**Protein THEMIS (Themis) in Mus musculus**

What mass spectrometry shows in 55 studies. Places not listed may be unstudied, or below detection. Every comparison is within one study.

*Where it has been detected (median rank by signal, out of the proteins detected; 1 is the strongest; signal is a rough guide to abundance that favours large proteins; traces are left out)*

cytotoxic T cells	no. 520 of 6600 (5 studies, 350 to 570)
T cells	no. 500 of 5100 (4 studies, 390 to 660)
thymus	no. 620 of 7800 (3 studies, 290 to 750)
Th17 cells	no. 540 of 4600 (2 studies, 400 to 660)
activated splenocytes	no. 560 of 5000 (1 study)
naive CD8+ T cells	no. 560 of 4700 (2 studies, 490 to 620)
T-cell blasts	no. 570 of 4100 (1 study)
CD8+ T cells	no. 830 of 6500 (15 studies, middle half 600 to 1000)
naive CD4+ T cells	no. 680 of 3800 (3 studies, 680 to 1100)
activated T cells	no. 540 of 2300 (1 study)
lymph node T cells	no. 1200 of 7000 (1 study)
CD4+ T cells	no. 1100 of 6100 (9 studies, middle half 1000 to 1300)
Th2 cells	no. 1300 of 7200 (2 studies, 1000 to 1500)
spleen T cells	no. 1100 of 3300 (1 study)
activated CD4+ T cells	no. 1500 of 4600 (2 studies, 1100 to 1900)
γδT17 cells	no. 2400 of 6100 (1 study)
spleen	no. 4600 of 8200 (4 studies, 2300 to 5900)

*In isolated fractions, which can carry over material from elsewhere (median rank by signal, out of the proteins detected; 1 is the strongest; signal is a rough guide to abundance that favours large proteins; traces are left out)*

T-cell blasts, T-cell immunological synaptosomes	no. 460 of 3300 (1 study)
T-cell blasts, exosomes	no. 620 of 3100 (1 study)

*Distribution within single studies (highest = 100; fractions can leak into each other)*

thymus 100, spleen 4

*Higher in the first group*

DSS colitis day 38 vs healthy — decellularized extracellular matrix of colon from mice — quantified only in DSS day 38 (n=5)
DSS colitis day 80 vs healthy — decellularized extracellular matrix of colon from mice — quantified only in DSS day 80 (n=5)

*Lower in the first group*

sorafenib vs DMSO — C2C12 mouse myotubes — 1.8-fold (n=3)
CD3/CD28 activation for 24 h vs non-stimulated, empty vector — primary CD4+ T cells from mice transduced with an empty vector — 1.6-fold (n=4)
CD3/CD28 activation for 48 h vs non-stimulated, empty vector — primary CD4+ T cells from mice transduced with an empty vector — 1.7-fold (n=4)
NAE1 knockout vs wild type — activated CD8+ T cells from mice — 1.7-fold (n=4)
Dot1l knockout vs wild type — mouse CD8 T cells activated and expanded in culture for 8 days — 2.1-fold (n=4)
SGC-0946 vs DMSO — mouse CD8 T cells activated and expanded in culture for 8 days — 1.8-fold (n=4)
CD3/CD28 stimulation for 48 h vs not stimulated, Foxk1 knockout — CD8+ T cells from wild-type mice — 2.4-fold (n=4)
24 h activation with anti-CD3/CD28 vs resting, young mice — naive CD4+ T cells purified from spleens of mice — 3-fold (n=3)
Stat3 S727 mutant vs wild type — in vitro differentiated Th17 T cells from mouse — 1.5-fold (n=4)

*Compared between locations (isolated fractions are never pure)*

cTECs vs mTECs — Mus musculus — 1.6-fold higher (n=3)
TIS vs parental cell lysate — Mus musculus T-cell blasts — 1.6-fold higher (n=3)
TIS vs parental cell lysate — Mus musculus T-cell blasts — 2.5-fold higher (n=3)
thymus vs spleen — Mus musculus — 23-fold higher (n=3)